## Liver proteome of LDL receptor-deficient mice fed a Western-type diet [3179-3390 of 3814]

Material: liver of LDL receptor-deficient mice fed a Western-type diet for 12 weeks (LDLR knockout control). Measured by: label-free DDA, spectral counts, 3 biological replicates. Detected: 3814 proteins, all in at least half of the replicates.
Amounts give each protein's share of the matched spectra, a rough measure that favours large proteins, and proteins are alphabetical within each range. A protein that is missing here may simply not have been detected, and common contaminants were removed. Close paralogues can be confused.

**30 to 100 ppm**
Abca3 [Q8R420]; Abcg8 [Q9DBM0]; Adprs [Q8CG72]; Akap13 [E9Q394]; Akr1c18 [Q8K023]; Aktip [Q64362]; Alas1 [Q8VC19]; Anp32e [P97822]; Antkmt [Q501J2]; Anxa8 [O35640].
Arhgap1 [Q5FWK3]; Arhgef1 [Q61210]; Aspg [A0JNU3]; Atcay [Q8BHE3]; Ate1 [Q9Z2A5]; Atg16l1 [Q8C0J2]; Atg4b [Q8BGE6]; Atp6ap1 [Q9R1Q9]; Atp6v0c [P63082]; Atp9a [O70228].
Baiap2l1 [Q9DBJ3]; Bcar1 [Q61140]; Birc6 [O88738]; Btd [Q8CIF4]; Camk2d [Q6PHZ2]; Camsap3 [Q80VC9]; Cand2 [Q6ZQ73]; Casp3 [P70677]; Ccdc124 [Q9D8X2]; Ccdc186 [Q8C9S4].
Ccdc69 [Q3TCJ8]; Cd38 [P56528]; Cdc5l [Q6A068]; Cdkn2aip [Q8BI72]; Chit1 [Q9D7Q1]; Clasp2 [Q8BRT1]; Cma1 [P21844]; Cnn1 [Q08091]; Cnot7 [Q60809]; Col11a2 [Q64739].
Col18a1 [P39061]; Col4a1 [P02463]; Commd2 [Q8BXC6]; Cpa3 [P15089]; Cul2 [Q9D4H8]; Cutc [Q9D8X1]; Cyct [P00015]; Cyrib [Q921M7]; D2hgdh [Q8CIM3]; Dcn [P28654].
Dera [Q91YP3]; Dnajb6 [O54946]; Dnajc5 [P60904]; Dnmt3a [O88508]; Dpep1 [P31428]; Dtd2 [Q8BHA3]; Dtna [Q9D2N4]; Edf1 [Q9JMG1]; Efhc1 [Q9D9T8]; Eif2b1 [Q99LC8].
Eif4e3 [Q9DBB5]; Elp1 [Q7TT37]; env [P03388]; Exoc4 [O35382]; Fabp7 [P51880]; Fam107b [Q3TGF2]; Fam20c [Q5MJS3]; Fam3c [Q91VU0]; Fam98a [Q3TJZ6]; Fap [P97321].
Fars2 [Q99M01]; Fbp2 [P70695]; Fip1l1 [Q9D824]; Folh1 [O35409]; Gapdhs [Q64467]; Ghr [P16882]; Gimap4 [Q99JY3]; Glt8d1 [Q6NSU3]; Gltp [Q9JL62]; Gnai1 [B2RSH2].
Gprin3 [Q8BWS5]; Gsta2 [P10648]; Gzma [P11032]; Gzmg [P13366]; H1-3 [P43277]; Hao2 [Q9NYQ2]; Hcls1 [P49710]; Hdgfl2 [Q3UMU9]; Hexa [P29416]; Hspa12b [Q9CZJ2].
Hspbp1 [Q99P31]; Iap [P03975]; Icam5 [Q60625]; Ilkap [Q8R0F6]; Ipo9 [Q91YE6]; Isca1 [Q9D924]; Itgav [P43406]; Kat7 [Q5SVQ0]; Kctd12 [Q6WVG3]; Kiaa2013 [Q91X21].
Kif13a [Q9EQW7]; Kif21a [Q9QXL2]; Klc2 [O88448]; Klk1 [P15947]; Lancl1 [O89112]; Larp4 [Q8BWW4]; Lig1 [P37913]; Lin7a [Q8JZS0]; Lmf1 [Q3U3R4]; Mars2 [Q499X9].
Matn4 [O89029]; Med1 [Q925J9]; Mep1b [Q61847]; Micu2 [Q8CD10]; Mob4 [Q6PEB6]; Mrpl1 [Q99N96]; Mrpl10 [Q3TBW2]; Mrpl43 [Q99N89]; Mrps26 [Q80ZS3]; Mt1 [P02802].
Mt2 [P02798]; Mthfs [Q9D110]; Mtus1 [Q5HZI1]; Myo7a [P97479]; Necap2 [Q9D1J1]; Nme3 [Q9WV85]; Nmt2 [O70311]; Nol8 [Q3UHX0]; Nop16 [Q9CPT5]; Npc1 [O35604].
Npl [Q9DCJ9]; Nrp1 [P97333]; Nup54 [Q8BTS4]; Obsl1 [D3YYU8]; Odf1 [Q61999]; Ostf1 [Q62422]; P01843 (Ig lambda-1 chain C region); Palm [Q9Z0P4]; Pam16 [Q9CQV1]; Pcsk2 [P21661].
Pcyt1a [P49586]; Pde2a [Q922S4]; Pdxp [P60487]; Pf4 [Q9Z126]; Pgam2 [O70250]; Phf5a [P83870]; Plk1 [Q07832]; Pml [Q60953]; Ppfibp2 [O35711]; Ppp5c [Q60676].
Prmt5 [Q8CIG8]; Psat1 [Q99K85]; Psme3ip1 [Q91WE2]; Ptpn12 [P35831]; Rab22a [P35285]; Rab32 [Q9CZE3]; Rab35 [Q6PHN9]; Rab5b [P61021]; Rab6a [P35279]; Rabggta [Q9JHK4].
Rad21 [Q61550]; Rbbp9 [O88851]; Rfk [Q8CFV9]; Rhpn2 [Q8BWR8]; Ropn1 [Q9ESG2]; Rrp1b [Q91YK2]; Sbp [P15501]; Sec23ip [Q6NZC7]; Slc1a5 [P51912]; Slc25a16 [Q8C0K5].
Slc25a25 [A2ASZ8]; Slc2a8 [Q9JIF3]; Slc30a9 [Q5IRJ6]; Slc5a2 [Q923I7]; Slc6a11 [P31650]; Slc8a2 [Q8K596]; Smarcc2 [Q6PDG5]; Smpd3 [Q9JJY3]; Snap91 [Q61548]; Snrpa [Q62189].
Snrpb2 [Q9CQI7]; Srpx2 [Q8R054]; Ssr3 [Q9DCF9]; Ssu72 [Q9CY97]; Supt5h [O55201]; Syngr1 [O55100]; Syp [Q62277]; Tbcel [Q8C5W3]; Tex101 [Q9JMI7]; Tfr2 [Q9JKX3].
Thoc7 [Q7TMY4]; Timm10 [P62073]; Timm10b [Q9WV96]; Tmem176b [Q9R1Q6]; Tmem256 [Q5F285]; Tmem43 [Q9DBS1]; Tmx3 [Q8BXZ1]; Tnpo2 [Q99LG2]; Tsnax [Q9QZE7]; Ttc5 [Q99LG4].
Ube2z [Q3UE37]; Ubtf [P25976]; Ufsp2 [Q99K23]; Umps [P13439]; Upp1 [P52624]; Vil1 [Q62468]; Washc2 [Q6PGL7]; Wdr20 [Q9D5R2]; Yars2 [Q8BYL4]; Zg16 [Q8K0C5].
Znf326 [O88291]; Znfx1 [Q8R151].